## B6TIL6 (3-ketoacyl-CoA thiolase 2_ peroxisomal) in Zea mays

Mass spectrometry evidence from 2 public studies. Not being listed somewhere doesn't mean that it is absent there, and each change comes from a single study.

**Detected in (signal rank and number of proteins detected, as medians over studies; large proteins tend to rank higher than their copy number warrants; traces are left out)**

- root: #700 of 5200 (1 study)
- callus: #830 of 1400 (1 study)

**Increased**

- callus induced in culture from immature zygotic embryos of maize Tuxpeño VS-535 vs immature zygotic embryos of maize Tuxpeño VS-535; callus induced from immature embryo (one month) vs immature embryo: quantified only in Callus from immature (n=3)